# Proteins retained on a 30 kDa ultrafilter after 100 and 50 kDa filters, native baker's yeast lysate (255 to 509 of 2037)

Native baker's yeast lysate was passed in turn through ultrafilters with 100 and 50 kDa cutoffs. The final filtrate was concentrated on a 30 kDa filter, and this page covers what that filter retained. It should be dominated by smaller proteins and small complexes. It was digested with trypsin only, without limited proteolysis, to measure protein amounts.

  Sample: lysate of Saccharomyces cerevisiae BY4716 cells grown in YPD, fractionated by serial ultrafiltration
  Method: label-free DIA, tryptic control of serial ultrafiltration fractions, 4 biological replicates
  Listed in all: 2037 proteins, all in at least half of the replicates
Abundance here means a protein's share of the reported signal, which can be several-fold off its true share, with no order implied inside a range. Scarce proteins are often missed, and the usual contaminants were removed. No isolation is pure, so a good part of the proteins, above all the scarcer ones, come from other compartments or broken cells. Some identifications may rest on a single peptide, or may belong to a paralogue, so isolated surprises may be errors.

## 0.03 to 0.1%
gene	name	known_location
ADH6	NADP-dependent alcohol dehydrogenase 6	cytoplasm and nucleus
AIM3	Altered inheritance of mitochondria protein 3	membrane raft
ANB1	Eukaryotic translation initiation factor 5A-2	cytoplasm
APE3	Aminopeptidase Y	vacuole
BCY1	cAMP-dependent protein kinase regulatory subunit	cytoplasm and nucleus
BMH2	Protein BMH2	cytoplasm and nucleus
BZZ1	Protein BZZ1	cytoplasm and cytoskeleton
CBF1	Centromere-binding protein 1	nucleus and mitochondrion
CDC19	Pyruvate kinase 1	
CKS1	Cyclin-dependent kinases regulatory subunit	
DBP5	ATP-dependent RNA helicase DBP5	cytoplasm and nucleus
DED81	Asparagine--tRNA ligase, cytoplasmic	cytoplasm and cytosol
DIG1	Down-regulator of invasive growth 1	nucleus
EDE1	EH domain-containing and endocytosis protein 1	cytoplasm
FUN12	Eukaryotic translation initiation factor 5B	cytoplasm
GIM3	Prefoldin subunit 4	
GPD1	Glycerol-3-phosphate dehydrogenase [NAD(+)] 1	cytoplasm and peroxisome
GRX5	Monothiol glutaredoxin-5, mitochondrial	mitochondrion
HRI1	Protein HRI1	cytoplasm and nucleus
HTA1	Histone H2A.1	nucleus and chromosome
HTB1	Histone H2B.1	nucleus and chromosome
IDI1	Isopentenyl-diphosphate delta-isomerase	cytoplasm
IGO2	mRNA stability protein IGO2	cytoplasm and nucleus
ILV5	Ketol-acid reductoisomerase, mitochondrial	mitochondrion
IST2	Increased sodium tolerance protein 2	cell membrane
ISU1	Iron sulfur cluster assembly protein 1, mitochondrial	mitochondrion
ISU2	Iron sulfur cluster assembly protein 2, mitochondrial	mitochondrion
KAR2	Endoplasmic reticulum chaperone BiP	endoplasmic reticulum
KRI1	Protein KRI1	nucleus and nucleolus
LSM5	LSM complex subunit LSM5	nucleus and nucleolus
MAM3	Protein MAM3	vacuole
MAP1	Methionine aminopeptidase 1	cytoplasm
MDM38	Mitochondrial distribution and morphology protein 38	mitochondrion
MGE1	GrpE protein homolog, mitochondrial	mitochondrion
MLF3	Protein MLF3	cytoplasm
MMS2	Ubiquitin-conjugating enzyme variant MMS2	
MXR2	Peptide methionine sulfoxide reductase 2	
MYO5	Myosin-5	cytoplasm and cytoskeleton
NFU1	NifU-like protein, mitochondrial	mitochondrion
NHP2	H/ACA ribonucleoprotein complex subunit NHP2	nucleus and nucleolus
NPL3	Serine/arginine (SR)-type shuttling mRNA binding protein NPL3	cytoplasm and nucleus
PAN1	Actin cytoskeleton-regulatory complex protein PAN1	cell membrane and endosome membrane
PAR32	Protein PAR32	cytoplasm
PCC1	EKC/KEOPS complex subunit PCC1	nucleus and chromosome
PIN4	RNA-binding protein PIN4	cytoplasm
PRO3	Pyrroline-5-carboxylate reductase	
PRY1	Protein PRY1	secreted
PUB1	Nuclear and cytoplasmic polyadenylated RNA-binding protein PUB1	cytoplasm and nucleus
PYP1	Polyol phosphate phosphatase PYP1	cytoplasm and nucleus
RAD6	Ubiquitin-conjugating enzyme E2 2	cytoplasm and nucleus
REE1	Regulation of enolase protein 1	cytoplasm
REG1	Resistance to glucose repression protein 1	nucleus
RPA34	DNA-directed RNA polymerase I subunit RPA34	nucleus and nucleolus
RPT5	26S proteasome regulatory subunit 6A	cytoplasm and nucleus
SDH5	Succinate dehydrogenase assembly factor 2, mitochondrial	mitochondrion
SEC16	COPII coat assembly protein SEC16	endoplasmic reticulum
SEC53	Phosphomannomutase	cytoplasm
SLA1	Actin cytoskeleton-regulatory complex protein SLA1	nucleus and cell membrane
SRO9	RNA-binding protein SRO9	cytoplasm
SSZ1	Ribosome-associated complex subunit SSZ1	cytoplasm
STE20	Serine/threonine-protein kinase STE20	cytoplasm and nucleus
SUB1	RNA polymerase II transcriptional coactivator SUB1	nucleus
SYP1	Suppressor of yeast profilin deletion	bud neck
TCB3	Tricalbin-3	cell membrane and endoplasmic reticulum
TCD2	tRNA threonylcarbamoyladenosine dehydratase 2	mitochondrion
TEF4	Elongation factor 1-gamma 2	cytoplasm
TFG1	Transcription initiation factor IIF subunit alpha	nucleus
TIM8	Mitochondrial import inner membrane translocase subunit TIM8	mitochondrion
TMA46	Translation machinery-associated protein 46	cytoplasm
TMC1	AN1-type zinc finger protein TMC1	nucleus
TPM2	Tropomyosin-2	cytoplasm and cytoskeleton
TPS3	Trehalose synthase complex regulatory subunit TPS3	cytoplasm
TRP1	N-(5'-phosphoribosyl)anthranilate isomerase	
UBC9	SUMO-conjugating enzyme UBC9	nucleus
VPS38	Vacuolar protein sorting-associated protein 38	Golgi and endosome membrane
YDL012C	Lipid-anchored protein YDL012C	cell membrane
YGR130C	Uncharacterized protein YGR130C	
YKL033W-A	Probable pseudouridine-5'-phosphatase YKL033W-A	
YMR315W	Uncharacterized protein YMR315W	
YNR034W-A	Uncharacterized protein YNR034W-A	cytoplasm
YPT31	GTP-binding protein YPT31/YPT8	Golgi
ZTA1	Probable quinone oxidoreductase	

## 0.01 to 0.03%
gene	protein	known_location
ABF2	ARS-binding factor 2, mitochondrial	mitochondrion and nucleus
ADE1	Phosphoribosylaminoimidazole-succinocarboxamide synthase	
AGE2	ADP-ribosylation factor GTPase-activating protein effector protein 2	cytoplasm and Golgi
AKL1	Serine/threonine-protein kinase AKL1	
ALA1	Alanine--tRNA ligase, mitochondrial	cytoplasm and mitochondrion
AMD1	AMP deaminase	
APA1	Protein APA1	cytoplasm and nucleus
ARE1	Sterol O-acyltransferase 1	endoplasmic reticulum
ASC1	Small ribosomal subunit protein RACK1	cytoplasm
ATP16	ATP synthase subunit delta, mitochondrial	mitochondrion
BRE5	UBP3-associated protein BRE5	
CAF20	Cap-associated protein CAF20	cytoplasm
CAJ1	Protein CAJ1	
CCT2	T-complex protein 1 subunit beta	cytoplasm
CDC3	Cell division control protein 3	membrane and bud neck
CDC33	Eukaryotic translation initiation factor 4E	cytoplasm and nucleus
CIR1	Probable electron transfer flavoprotein subunit beta	mitochondrion
CPP1	Lipid-anchored plasma membrane protein CPP1	cell membrane
CST6	ATF/CREB activator 2	nucleus
CWP1	Cell wall protein CWP1	secreted and cell wall
CYC8	General transcriptional corepressor CYC8	nucleus
DAD3	DASH complex subunit DAD3	nucleus and cytoplasm
DOG1	2-deoxyglucose-6-phosphate phosphatase 1	
DOS2	Protein DOS2	
DOT5	Peroxiredoxin DOT5	nucleus and chromosome
DYN2	Dynein light chain 1, cytoplasmic	cytoplasm and cytoskeleton
EBP2	rRNA-processing protein EBP2	nucleus and nucleolus
ECM15	UPF0045 protein ECM15	cytoplasm and nucleus
ENT1	Epsin-1	cytoplasm and membrane
FAS2	Fatty acid synthase subunit alpha	
FMP46	Putative redox protein FMP46, mitochondrial	mitochondrion
FRS2	Phenylalanine--tRNA ligase alpha subunit	cytoplasm
FYV8	Protein FYV8	
GCD11	Eukaryotic translation initiation factor 2 subunit gamma	cytoplasm and cytosol
GLO1	Glyoxalase I	
GNA1	Glucosamine 6-phosphate N-acetyltransferase	
GON7	EKC/KEOPS complex subunit GON7	nucleus and chromosome
GRE2	NADPH-dependent methylglyoxal reductase GRE2	cytoplasm and nucleus
GRX3	Monothiol glutaredoxin-3	
GRX8	Glutaredoxin-8	cytoplasm
GSP2	GTP-binding nuclear protein GSP2/CNR2	nucleus
GTF1	Glutamyl-tRNA(Gln) amidotransferase subunit F, mitochondrial	mitochondrion
GVP36	Protein GVP36	Golgi
HBT1	Protein HBT1	cytoplasm
HPR1	THO complex subunit HPR1	nucleus
HSC82	ATP-dependent molecular chaperone HSC82	cytoplasm and mitochondrion
HSP104	Heat shock protein 104	cytoplasm and nucleus
IMH1	Golgin IMH1	cytoplasm and Golgi
LAC1	Ceramide synthase LAC1	endoplasmic reticulum
LAT1	Dihydrolipoyllysine-residue acetyltransferase component of pyruvate dehydrogenase complex, mitochondrial	mitochondrion
LDB16	Protein LDB16	membrane and lipid droplet
LHP1	La protein homolog	nucleus
LOC1	60S ribosomal subunit assembly/export protein LOC1	nucleus and nucleolus
LTV1	Protein LTV1	nucleus and cytoplasm
LYS20	Homocitrate synthase, cytosolic isozyme	cytoplasm
MDH1	Malate dehydrogenase, mitochondrial	mitochondrion
MDY2	Ubiquitin-like protein MDY2	cytoplasm and cytosol
MET22	3'(2'),5'-bisphosphate nucleotidase	cytoplasm and nucleus
MIA40	Mitochondrial intermembrane space import and assembly protein 40	mitochondrion
MLP1	Protein MLP1	nucleus and nuclear pore complex
NAB2	Nuclear polyadenylated RNA-binding protein NAB2	nucleus and cytoplasm
NBA1	Protein NBA1	bud neck and cytoplasm
NCB2	Negative cofactor 2 complex subunit beta	nucleus
NEW1	[NU+] prion formation protein 1	cytoplasm and nucleus
NIT3	Omega-amidase NIT3	
NOP10	H/ACA ribonucleoprotein complex subunit NOP10	nucleus and nucleolus
NOP13	Nucleolar protein 13	nucleus and nucleolus
NOP58	Nucleolar protein 58	nucleus and nucleolus
NOP6	Nucleolar protein 6	nucleus and nucleolus
NOT3	General negative regulator of transcription subunit 3	cytoplasm and nucleus
NPT1	Nicotinate phosphoribosyltransferase	cytoplasm and nucleus
NSR1	Nuclear localization sequence-binding protein	nucleus and nucleolus
NTH1	Cytosolic neutral trehalase	cytoplasm
NUP1	Nucleoporin NUP1	nucleus and nuclear pore complex
OLA1	Obg-like ATPase 1	cytoplasm
PBP1	PAB1-binding protein 1	cytoplasm and nucleus
PDA1	Pyruvate dehydrogenase E1 component subunit alpha, mitochondrial	mitochondrion
PDC1	Pyruvate decarboxylase isozyme 1	cytoplasm and nucleus
PDI1	Protein disulfide-isomerase	endoplasmic reticulum
PDR16	Phosphatidylinositol transfer protein PDR16	lipid droplet and microsome membrane
PDX3	Pyridoxamine 5'-phosphate oxidase	mitochondrion
PFD1	Prefoldin subunit 1	cytoplasm
PIB2	Glutamine sensor PIB2	vacuole
PNC1	Nicotinamidase	cytoplasm and nucleus
PTK2	Serine/threonine-protein kinase PTK2/STK2	nucleus and cytoplasm
RDI1	Rho GDP-dissociation inhibitor	cytoplasm
REB1	DNA-binding protein REB1	nucleus
RFA1	Replication factor A protein 1	nucleus
RIB1	GTP cyclohydrolase-2	
RNR4	Ribonucleoside-diphosphate reductase small chain 2	nucleus
RPA14	DNA-directed RNA polymerase I subunit RPA14	nucleus and nucleolus
RPC10	DNA-directed RNA polymerases I, II, and III subunit RPABC4	nucleus and nucleolus
RPC19	DNA-directed RNA polymerases I and III subunit RPAC2	nucleus and nucleolus
RPE1	Ribulose-phosphate 3-epimerase	cytoplasm
RPL13B	Large ribosomal subunit protein eL13B	cytoplasm
RPL28	Large ribosomal subunit protein uL15	cytoplasm
RPL5	Large ribosomal subunit protein uL18	cytoplasm and nucleus
RPL7A	Large ribosomal subunit protein uL30A	cytoplasm
RPL8A	Large ribosomal subunit protein eL8A	cytoplasm
RPN10	26S proteasome regulatory subunit RPN10	
RPN12	26S proteasome regulatory subunit RPN12	
RPN13	26S proteasome regulatory subunit RPN13	cytoplasm and nucleus
RPN2	26S proteasome regulatory subunit RPN2	
RPN7	26S proteasome regulatory subunit RPN7	nucleus
RPP0	Large ribosomal subunit protein uL10	cytoplasm
RPS14B	Small ribosomal subunit protein uS11B	cytoplasm and nucleus
RPS19A	Small ribosomal subunit protein eS19A	cytoplasm
RPS1B	Small ribosomal subunit protein eS1B	cytoplasm
RPS21A	Small ribosomal subunit protein eS21A	cytoplasm
RPS27A/RPS27B	Small ribosomal subunit protein eS27A	cytoplasm
RPS28A	Small ribosomal subunit protein eS28A	cytoplasm
RPS7B	Small ribosomal subunit protein eS7B	cytoplasm and nucleus
RPT1	26S proteasome regulatory subunit 7 homolog	cytoplasm and nucleus
RPT2	26S proteasome regulatory subunit 4 homolog	cytoplasm and nucleus
RRP5	rRNA biogenesis protein RRP5	nucleus and nucleolus
RSA3	Ribosome assembly protein 3	nucleus and nucleolus
RSM19	Small ribosomal subunit protein uS19m	mitochondrion
RTN2	Reticulon-like protein 2	endoplasmic reticulum
SAC6	Fimbrin	
SCS2	Vesicle-associated membrane protein-associated protein SCS2	endoplasmic reticulum and nucleus
SEC17	Alpha-soluble NSF attachment protein	membrane
SEC9	Protein transport protein SEC9	
SFM1	Protein arginine N-methyltransferase SFM1	cytoplasm
SIC1	Protein SIC1	cytoplasm and nucleus
SIM1	Probable secreted beta-glucosidase SIM1	secreted and cell wall
SKG1	Suppressor of lethality of KEX2 GAS1 double null mutant protein 1	cell membrane and bud membrane
SLU7	Pre-mRNA-splicing factor SLU7	nucleus
SMY2	Protein SMY2	cytoplasm
SNC1	Synaptobrevin homolog 1	endomembrane system
SOK2	Protein SOK2	nucleus
SPN1	Transcription factor SPN1	nucleus
STB3	Protein STB3	cytoplasm
STF2	ATPase-stabilizing factor 15 kDa protein	mitochondrion and cytoplasm
STU2	Protein STU2	cytoplasm and cytoskeleton
SUP35	Eukaryotic peptide chain release factor GTP-binding subunit	cytoplasm
SVL3	Styryl dye vacuolar localization protein 3	cytoplasm and bud
SWA2	Auxilin-like clathrin uncoating factor SWA2	cytoplasm and endoplasmic reticulum
SYH1	SMY2 homolog 2	cytoplasm
TFA2	Transcription initiation factor IIE subunit beta	nucleus
TIM10	Mitochondrial import inner membrane translocase subunit TIM10	mitochondrion
TMA22	Translation machinery-associated protein 22	cytoplasm
TOM70	Mitochondrial import receptor subunit TOM70	mitochondrion
TOS1	Probable circularly permuted 1,3-beta-glucanase TOS1	secreted and cell wall
TRX3	Thioredoxin-3, mitochondrial	mitochondrion
TUF1	Elongation factor Tu, mitochondrial	mitochondrion
TUP1	General transcriptional corepressor TUP1	nucleus
TY1B-DR3	Transposon Ty1-DR3 Gag-Pol polyprotein	cytoplasm and nucleus
UBC1	Ubiquitin-conjugating enzyme E2 1	
UBC13	Ubiquitin-conjugating enzyme E2 13	
UBP3	Ubiquitin carboxyl-terminal hydrolase 3	
UBP6	Ubiquitin carboxyl-terminal hydrolase 6	
VAC7	Vacuolar segregation protein 7	vacuole
VAS1	Valine--tRNA ligase, mitochondrial	cytoplasm and mitochondrion
VHS2	Protein VHS2	cytoplasm
VMA8	V-type proton ATPase subunit D	vacuole
VPS27	Vacuolar protein sorting-associated protein 27	endosome membrane
VRP1	Verprolin	cytoplasm and cytoskeleton
VTI1	t-SNARE VTI1	prevacuolar compartment membrane and Golgi
YAP1	AP-1-like transcription factor YAP1	nucleus and cytoplasm
YAP1802	Clathrin coat assembly protein AP180B	bud and bud neck
YDJ1	Mitochondrial protein import protein MAS5	cytoplasm and perinuclear region
YJL055W	LOG family protein YJL055W	
YMR090W	UPF0659 protein YMR090W	cytoplasm
YMR099C	Glucose-6-phosphate 1-epimerase	
YMR124W	Uncharacterized protein YMR124W	
YMR295C	Uncharacterized protein YMR295C	
YNL134C	Uncharacterized protein YNL134C	
YNL208W	Uncharacterized protein YNL208W	mitochondrion
YNL247W	Cysteine--tRNA ligase	
YPI1	Type 1 phosphatases regulator YPI1	nucleus
YPL225W	Protein PBDC1 homolog	cytoplasm
YPR1	Aldehyde reductase YPR1	cytoplasm
YRB2	Ran-specific GTPase-activating protein 2	nucleus